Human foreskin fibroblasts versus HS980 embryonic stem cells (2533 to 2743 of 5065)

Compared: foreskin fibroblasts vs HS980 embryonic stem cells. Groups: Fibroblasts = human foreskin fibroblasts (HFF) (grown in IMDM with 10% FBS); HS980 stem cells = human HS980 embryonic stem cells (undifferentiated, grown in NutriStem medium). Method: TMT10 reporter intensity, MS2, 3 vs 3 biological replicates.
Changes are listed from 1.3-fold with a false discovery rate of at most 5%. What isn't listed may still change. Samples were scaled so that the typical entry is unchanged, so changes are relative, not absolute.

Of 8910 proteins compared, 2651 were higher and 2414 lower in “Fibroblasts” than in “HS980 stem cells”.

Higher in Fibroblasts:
gene	accession	protein_name	factor	same_direction_in
GOLIM4	O00461	Golgi integral membrane protein 4	1.8x	3/3
LRRC59	Q96AG4	Leucine-rich repeat-containing protein 59	1.8x	3/3
HCLS1	P14317	Hematopoietic lineage cell-specific protein	1.8x	3/3
ULK3	Q6PHR2	Serine/threonine-protein kinase ULK3	1.8x	3/3
ANGPTL2	Q9UKU9	Angiopoietin-related protein 2	1.8x	3/3
LASP1	Q14847	LIM and SH3 domain protein 1	1.8x	3/3
SLC25A20	O43772	Mitochondrial carnitine/acylcarnitine carrier protein	1.8x	3/3
CUX1	P39880	Homeobox protein cut-like 1	1.8x	3/3
UGDH	O60701	UDP-glucose 6-dehydrogenase	1.8x	3/3
LACTB	P83111	Serine beta-lactamase-like protein LACTB, mitochondrial	1.8x	3/3
FAHD1	Q6P587	Oxaloacetate tautomerase FAHD1, mitochondrial	1.8x	3/3
RMDN1	Q96DB5	Regulator of microtubule dynamics protein 1	1.8x	3/3
FAM20C/FAM20A	Q8IXL6	Extracellular serine/threonine protein kinase FAM20C	1.8x	3/3
ARF6	P62330	ADP-ribosylation factor 6	1.8x	3/3
NIPSNAP3A	Q9UFN0	Protein NipSnap homolog 3A	1.8x	3/3
HINT3	Q9NQE9	Adenosine 5'-monophosphoramidase HINT3	1.8x	3/3
SP110	Q9HB58	Sp110 nuclear body protein	1.8x	3/3
SNCAIP	Q9Y6H5	Synphilin-1	1.8x	3/3
CALCOCO1	Q9P1Z2	Calcium-binding and coiled-coil domain-containing protein 1	1.8x	3/3
ADARB1	P78563	Double-stranded RNA-specific editase 1	1.8x	3/3
STK39	Q9UEW8	STE20/SPS1-related proline-alanine-rich protein kinase	1.8x	3/3
CBX4	O00257	E3 SUMO-protein ligase CBX4	1.8x	3/3
FIS1	Q9Y3D6	Mitochondrial fission 1 protein	1.8x	3/3
MCFD2	Q8NI22	Multiple coagulation factor deficiency protein 2	1.8x	3/3
CRTC1	Q6UUV9	CREB-regulated transcription coactivator 1	1.8x	3/3
CHD3	Q12873	Chromodomain-helicase-DNA-binding protein 3	1.8x	3/3
THY1	P04216	Thy-1 membrane glycoprotein	1.8x	3/3
PER1	O15534	Period circadian protein homolog 1	1.8x	3/3
MMAA	Q8IVH4	Methylmalonic aciduria type A protein, mitochondrial	1.8x	3/3
GZF1	Q9H116	GDNF-inducible zinc finger protein 1	1.8x	3/3
PIP4K2B	P78356	Phosphatidylinositol 5-phosphate 4-kinase type-2 beta	1.8x	3/3
NEDD4	P46934	E3 ubiquitin-protein ligase NEDD4	1.8x	3/3
TMEM109	Q9BVC6	Voltage-gated monoatomic cation channel TMEM109	1.8x	3/3
NBR1	Q14596	Next to BRCA1 gene 1 protein	1.8x	3/3
NMT2	O60551	Glycylpeptide N-tetradecanoyltransferase 2	1.8x	3/3
ERGIC3	Q9Y282	Endoplasmic reticulum-Golgi intermediate compartment protein 3	1.8x	3/3
RNF170	Q96K19	E3 ubiquitin-protein ligase RNF170	1.8x	3/3
SIK2	Q9H0K1	Serine/threonine-protein kinase SIK2	1.8x	3/3
RRAGA/RRAGB	Q7L523	Ras-related GTP-binding protein A	1.8x	3/3
ARHGAP24	Q8N264	Rho GTPase-activating protein 24	1.8x	3/3
SYNJ2	O15056	Synaptojanin-2	1.8x	3/3
DCTN3	O75935	Dynactin subunit 3	1.8x	3/3
SYDE1	Q6ZW31	Rho GTPase-activating protein SYDE1	1.8x	3/3
ACAD11	Q709F0	Acyl-CoA dehydrogenase family member 11	1.8x	3/3
PPIB	P23284	Peptidyl-prolyl cis-trans isomerase B	1.8x	3/3
COMMD9	Q9P000	COMM domain-containing protein 9	1.8x	3/3
HEBP2	Q9Y5Z4	Heme-binding protein 2	1.8x	3/3
RASA2	Q15283	Ras GTPase-activating protein 2	1.8x	3/3
PPP1R3D	O95685	Protein phosphatase 1 regulatory subunit 3D	1.8x	3/3
RAB2A	P61019	Ras-related protein Rab-2A	1.8x	3/3
TFRC	P02786	Transferrin receptor protein 1	1.8x	3/3
FLII	Q13045	Protein flightless-1 homolog	1.8x	3/3
COPG1	Q9Y678	Coatomer subunit gamma-1	1.8x	3/3
QPCTL	Q9NXS2	Glutaminyl-peptide cyclotransferase-like protein	1.8x	3/3
TUSC3	Q13454	Dolichyl-diphosphooligosaccharide--protein glycosyltransferase subunit TUSC3	1.8x	3/3
GMPR	P36959	GMP reductase 1	1.8x	3/3
TPP1	O14773	Tripeptidyl-peptidase 1	1.8x	3/3
PLXNB2	O15031	Plexin-B2	1.8x	3/3
BLOC1S4	Q9NUP1	Biogenesis of lysosome-related organelles complex 1 subunit 4	1.8x	3/3
CSTB	P04080	Cystatin-B	1.8x	3/3
SLC9A1	P19634	Sodium/hydrogen exchanger 1	1.8x	3/3
TRIM25	Q14258	E3 ubiquitin/ISG15 ligase TRIM25	1.8x	3/3
CDC42BPA	Q5VT25	Serine/threonine-protein kinase MRCK alpha	1.8x	3/3
SGTB	Q96EQ0	Small glutamine-rich tetratricopeptide repeat-containing protein beta	1.8x	3/3
LMAN1	P49257	Protein ERGIC-53	1.8x	3/3
SLC35B2	Q8TB61	Adenosine 3'-phospho 5'-phosphosulfate transporter 1	1.8x	3/3
THTPA	Q9BU02	Thiamine-triphosphatase	1.8x	3/3
WASHC2A	Q641Q2	WASH complex subunit 2A	1.8x	3/3
NAGLU	P54802	Alpha-N-acetylglucosaminidase	1.8x	3/3
TTYH3	Q9C0H2	Protein tweety homolog 3	1.8x	3/3
LRCH1	Q9Y2L9	Leucine-rich repeat and calponin homology domain-containing protein 1	1.8x	3/3
EPS8L2	Q9H6S3	Epidermal growth factor receptor kinase substrate 8-like protein 2	1.8x	3/3
NRG1	Q02297	Pro-neuregulin-1, membrane-bound isoform	1.8x	3/3
SIPA1L3	O60292	Signal-induced proliferation-associated 1-like protein 3	1.8x	3/3
ABCC4	O15439	ATP-binding cassette sub-family C member 4	1.8x	3/3
SCYL1	Q96KG9	N-terminal kinase-like protein	1.8x	3/3
FAHD2A	Q96GK7	Oxaloacetate tautomerase FAHD2A, mitochondrial	1.8x	3/3
STIM2	Q9P246	Stromal interaction molecule 2	1.8x	3/3
DYNC1LI2	O43237	Cytoplasmic dynein 1 light intermediate chain 2	1.8x	3/3
MAPK1	P28482	Mitogen-activated protein kinase 1	1.8x	3/3
ARSB	P15848	Arylsulfatase B	1.8x	3/3
KLC1	Q07866	Kinesin light chain 1	1.8x	3/3
MBOAT2	Q6ZWT7	Membrane-bound glycerophospholipid O-acyltransferase 2	1.8x	3/3
OS9	Q13438	Protein OS-9	1.8x	3/3
TPD52	E5RFR7	Tumor protein D52	1.8x	3/3
SHROOM1	Q2M3G4	Protein Shroom1	1.8x	3/3
ESYT1	Q9BSJ8	Extended synaptotagmin-1	1.8x	3/3
GLS	O94925	Glutaminase kidney isoform, mitochondrial	1.8x	3/3
STOML1	Q9UBI4	Stomatin-like protein 1	1.8x	3/3
DCTN4	Q9UJW0	Dynactin subunit 4	1.8x	3/3
ADGRG6	Q86SQ4	Adhesion G-protein coupled receptor G6	1.8x	3/3
CCDC85B	Q15834	Coiled-coil domain-containing protein 85B	1.8x	3/3
P3H1	Q32P28	Prolyl 3-hydroxylase 1	1.8x	3/3
CPAMD8	Q8IZJ3	C3 and PZP-like alpha-2-macroglobulin domain-containing protein 8	1.8x	3/3
ITPR3	Q14573	Inositol 1,4,5-trisphosphate-gated calcium channel ITPR3	1.8x	3/3
ZYX	Q15942	Zyxin	1.8x	3/3
RSU1	Q15404	Ras suppressor protein 1	1.8x	3/3
PPP3R1	P63098	Calcineurin subunit B type 1	1.8x	3/3
YIPF5	Q969M3	Protein YIPF5	1.8x	3/3
MED17	Q9NVC6	Mediator of RNA polymerase II transcription subunit 17	1.8x	3/3
SURF4	O15260	Surfeit locus protein 4	1.8x	3/3
CDR2L	Q86X02	Cerebellar degeneration-related protein 2-like	1.8x	3/3
VPS39	Q96JC1	Vam6/Vps39-like protein	1.8x	3/3
ITGA6	P23229	Integrin alpha-6	1.8x	3/3
ZNFX1	Q9P2E3	NFX1-type zinc finger-containing protein 1	1.8x	3/3
TBCEL	Q5QJ74	Tubulin-specific chaperone cofactor E-like protein	1.8x	3/3

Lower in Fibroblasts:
gene	protein_id	description	factor	same_direction_in
CASK	O14936	Peripheral plasma membrane protein CASK	1.6x	3/3
STK33	Q9BYT3	Serine/threonine-protein kinase 33	1.6x	3/3
LSG1	Q9H089	Large subunit GTPase 1 homolog	1.6x	3/3
COA5	Q86WW8	Cytochrome c oxidase assembly factor 5	1.6x	3/3
NT5DC1	Q5TFE4	5'-nucleotidase domain-containing protein 1	1.6x	3/3
TRABD	Q9H4I3	TraB domain-containing protein	1.6x	3/3
RENBP	P51606	N-acylglucosamine 2-epimerase	1.6x	3/3
RSL1D1	O76021	Ribosomal L1 domain-containing protein 1	1.6x	3/3
WDR18	Q9BV38	WD repeat-containing protein 18	1.6x	3/3
DDX41	Q9UJV9	Probable ATP-dependent RNA helicase DDX41	1.6x	3/3
UTP15	Q8TED0	U3 small nucleolar RNA-associated protein 15 homolog	1.6x	3/3
SPINT2	O43291	Kunitz-type protease inhibitor 2	1.6x	3/3
CEP76	Q8TAP6	Centrosomal protein of 76 kDa	1.6x	3/3
TEX10	Q9NXF1	Testis-expressed protein 10	1.6x	3/3
ZNF608	Q9ULD9	Zinc finger protein 608	1.6x	3/3
RRP9	O43818	U3 small nucleolar RNA-interacting protein 2	1.6x	3/3
MAGEL2	Q9UJ55	MAGE-like protein 2	1.6x	3/3
PCM1	Q15154	Pericentriolar material 1 protein	1.6x	3/3
GNL3L	Q9NVN8	Guanine nucleotide-binding protein-like 3-like protein	1.6x	3/3
SGF29	Q96ES7	SAGA-associated factor 29	1.6x	3/3
RNF220	Q5VTB9	E3 ubiquitin-protein ligase RNF220	1.6x	3/3
MRPS6	P82932	Small ribosomal subunit protein bS6m	1.6x	3/3
RBM25	P49756	RNA-binding protein 25	1.6x	3/3
ICE1	Q9Y2F5	Little elongation complex subunit 1	1.6x	3/3
HSDL1	Q3SXM5	Inactive hydroxysteroid dehydrogenase-like protein 1	1.6x	3/3
RANBP1	P43487	Ran-specific GTPase-activating protein	1.6x	3/3
TOE1	Q96GM8	Target of EGR1 protein 1	1.6x	3/3
HSD17B10	Q99714	3-hydroxyacyl-CoA dehydrogenase type-2	1.5x	3/3
ACBD6	Q9BR61	Acyl-CoA-binding domain-containing protein 6	1.5x	3/3
TPX2	Q9ULW0	Targeting protein for Xklp2	1.5x	3/3
ATP2A3	Q93084	Sarcoplasmic/endoplasmic reticulum calcium ATPase 3	1.5x	3/3
RBM22	Q9NW64	Pre-mRNA-splicing factor RBM22	1.5x	3/3
UPP1	Q16831	Uridine phosphorylase 1	1.5x	3/3
BCL9	O00512	B-cell CLL/lymphoma 9 protein	1.5x	3/3
ATPAF1	Q5TC12	ATP synthase mitochondrial F1 complex assembly factor 1	1.5x	3/3
POLR3C	Q9BUI4	DNA-directed RNA polymerase III subunit RPC3	1.5x	3/3
POLR1D	P0DPB6	DNA-directed RNA polymerases I and III subunit RPAC2	1.5x	3/3
BMS1	Q14692	Ribosome biogenesis protein BMS1 homolog	1.5x	3/3
HSP90AB1	P08238	Heat shock protein HSP 90-beta	1.5x	3/3
INTS13	Q9NVM9	Integrator complex subunit 13	1.5x	3/3
ZC3H15	Q8WU90	Zinc finger CCCH domain-containing protein 15	1.5x	3/3
MTPAP	Q9NVV4	Poly(A) RNA polymerase, mitochondrial	1.5x	3/3
FBL	P22087	rRNA 2'-O-methyltransferase fibrillarin	1.5x	3/3
MVD	P53602	Diphosphomevalonate decarboxylase	1.5x	3/3
SF3B5	Q9BWJ5	Splicing factor 3B subunit 5	1.5x	3/3
NTPCR	Q9BSD7	Cancer-related nucleoside-triphosphatase	1.5x	3/3
MTA1	Q13330	Metastasis-associated protein MTA1	1.5x	3/3
MRPS9	P82933	Small ribosomal subunit protein uS9m	1.5x	3/3
ELAVL2/ELAVL4	Q12926	ELAV-like protein 2	1.5x	3/3
BARD1	Q99728	BRCA1-associated RING domain protein 1	1.5x	3/3
H1-4	P10412	Histone H1.4	1.5x	3/3
NCBP2	P52298	Nuclear cap-binding protein subunit 2	1.5x	3/3
ZMYM4	Q5VZL5	Zinc finger MYM-type protein 4	1.5x	3/3
TELO2	Q9Y4R8	Telomere length regulation protein TEL2 homolog	1.5x	3/3
SEPTIN10	Q9P0V9	Septin-10	1.5x	3/3
POLRMT	O00411	DNA-directed RNA polymerase, mitochondrial	1.5x	3/3
CEBPG	P53567	CCAAT/enhancer-binding protein gamma	1.5x	3/3
GNL3	Q9BVP2	Guanine nucleotide-binding protein-like 3	1.5x	3/3
AKAP12	Q02952	A-kinase anchor protein 12	1.5x	3/3
FGD6	Q6ZV73	FYVE, RhoGEF and PH domain-containing protein 6	1.5x	3/3
TET1	Q8NFU7	Methylcytosine dioxygenase TET1	1.5x	3/3
LRPPRC	P42704	Leucine-rich PPR motif-containing protein, mitochondrial	1.5x	3/3
KDM3A	Q9Y4C1	Lysine-specific demethylase 3A	1.5x	3/3
ZBTB34	Q8NCN2	Zinc finger and BTB domain-containing protein 34	1.5x	3/3
RPS26/RPS26P11	P62854	Small ribosomal subunit protein eS26	1.5x	3/3
IRF3	Q14653	Interferon regulatory factor 3	1.5x	3/3
NAV2	Q8IVL1	Neuron navigator 2	1.5x	3/3
COL14A1	Q05707	Collagen alpha-1(XIV) chain	1.5x	3/3
EPC1	Q9H2F5	Enhancer of polycomb homolog 1	1.5x	3/3
CNOT11	Q9UKZ1	CCR4-NOT transcription complex subunit 11	1.5x	3/3
DDX43	Q9NXZ2	Probable ATP-dependent RNA helicase DDX43	1.5x	3/3
FASTKD3	Q14CZ7	FAST kinase domain-containing protein 3, mitochondrial	1.5x	3/3
PPM1G	O15355	Protein phosphatase 1G	1.5x	3/3
ARHGAP26	Q9UNA1	Rho GTPase-activating protein 26	1.5x	3/3
CD2AP	Q9Y5K6	CD2-associated protein	1.5x	3/3
C11orf98	E9PRG8	Uncharacterized protein C11orf98	1.5x	3/3
AFDN	P55196	Afadin	1.5x	3/3
LAMB2	P55268	Laminin subunit beta-2	1.5x	3/3
MGA	Q8IWI9	MAX gene-associated protein	1.5x	3/3
NCAPD2	Q15021	Condensin complex subunit 1	1.5x	3/3
CHAMP1	Q96JM3	Chromosome alignment-maintaining phosphoprotein 1	1.5x	3/3
SMAD4	Q13485	Mothers against decapentaplegic homolog 4	1.5x	3/3
PLXNB1	O43157	Plexin-B1	1.5x	3/3
AGTPBP1	Q9UPW5	Cytosolic carboxypeptidase 1	1.5x	3/3
WDR5	P61964	WD repeat-containing protein 5	1.5x	3/3
MRPL49	Q13405	Large ribosomal subunit protein mL49	1.5x	3/3
TIMELESS	Q9UNS1	Protein timeless homolog	1.5x	3/3
ACAT2	Q9BWD1	Acetyl-CoA acetyltransferase, cytosolic	1.5x	3/3
SP3	Q02447	Transcription factor Sp3	1.5x	3/3
YTHDF1	Q9BYJ9	YTH domain-containing family protein 1	1.5x	3/3
LPCAT1	Q8NF37	Lysophosphatidylcholine acyltransferase 1	1.5x	3/3
KIZ	Q2M2Z5	Centrosomal protein kizuna	1.5x	3/3
UTP11	Q9Y3A2	Probable U3 small nucleolar RNA-associated protein 11	1.5x	3/3
VEZF1	Q14119	Vascular endothelial zinc finger 1	1.5x	3/3
ERAL1	O75616	GTPase Era, mitochondrial	1.5x	3/3
RIGI	O95786	Antiviral innate immune response receptor RIG-I	1.5x	3/3
ELOA	Q14241	Elongin-A	1.5x	3/3
ASH2L	Q9UBL3	Set1/Ash2 histone methyltransferase complex subunit ASH2	1.5x	3/3
NVL	O15381	Nuclear valosin-containing protein-like	1.5x	3/3
HOMER1	Q86YM7	Homer protein homolog 1	1.5x	3/3
ZNF430	Q9H8G1	Zinc finger protein 430	1.5x	3/3
MMTAG2	Q9BU76	Multiple myeloma tumor-associated protein 2	1.5x	3/3
NPAT	Q14207	Protein NPAT	1.5x	3/3
PARPBP	Q9NWS1	PCNA-interacting partner	1.5x	3/3
GTPBP6	O43824	Putative GTP-binding protein 6	1.5x	3/3